== N-Acetylgalactosaminitol ==

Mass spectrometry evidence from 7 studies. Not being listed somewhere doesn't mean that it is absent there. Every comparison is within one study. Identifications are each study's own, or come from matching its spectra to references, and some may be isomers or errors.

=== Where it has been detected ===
- jejunum lumen (Homo sapiens) | 1 study
- intestinal lumen (Homo sapiens) | 1 study
- stool (Homo sapiens) | 1 study
- A549 cells (Homo sapiens) | 1 study
- A549 cells (Homo sapiens with Rickettsia parkeri) | 1 study
- urine (Homo sapiens) | 1 study
- hippocampus (Mus musculus) | 1 study
- hypothalamus (Mus musculus) | 1 study
- medulla (Mus musculus) | 1 study
- midbrain (Mus musculus) | 1 study
- olfactory bulb (Mus musculus) | 1 study
- pons (Mus musculus) | 1 study
- thalamus (Mus musculus) | 1 study
- basal ganglia (Mus musculus) | 1 study
- liver (Mus musculus) | 1 study
- cecal contents (Mus musculus) | 1 study
- cecal contents (Mus musculus with Eggerthella lenta) | 1 study
- large intestine contents (Mus musculus) | 1 study
- large intestine contents (Mus musculus with Eggerthella lenta) | 1 study
- small intestine contents (Mus musculus) | 1 study
- small intestine contents (Mus musculus with Eggerthella lenta) | 1 study

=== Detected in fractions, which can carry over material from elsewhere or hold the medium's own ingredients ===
- cultured cells, culture medium (Eggerthella lenta) | 1 study